# VIT_08s0040g03100 glutathione transferase in Vitis vinifera [D7TQB0]

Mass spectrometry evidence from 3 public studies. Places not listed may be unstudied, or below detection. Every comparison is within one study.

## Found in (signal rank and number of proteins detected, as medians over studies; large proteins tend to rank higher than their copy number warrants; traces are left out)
• berry skin (Vitis vinifera with Vitis labrusca); #350 of 820 (1 study)
• berry skin; #460 of 1000 (1 study)
• berry mesocarp; #600 of 1400 (1 study)
• berry skin (Vitis vinifera with Vitis berlandieri with Vitis riparia); #640 of 1000 (1 study)
• leaf petiole; #1400 of 3900 (1 study)
• leaf petiole (Vitis vinifera with Grapevine red blotch virus); #1500 of 4000 (1 study)
• young leaf (Vitis vinifera with Grapevine red blotch virus); #1400 of 2400 (1 study)
• young leaf; #1400 of 2400 (1 study)
• leaf; #1700 of 2900 (1 study)
• leaf (Vitis vinifera with Grapevine red blotch virus); #1800 of 3000 (1 study)

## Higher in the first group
• veraison vs pre-veraison — berry mesocarp of Niagara Rosada grapevine — 2.6x (n=3)
• post-veraison vs pre-veraison — berry mesocarp of Niagara Rosada grapevine — 3.6x (n=3)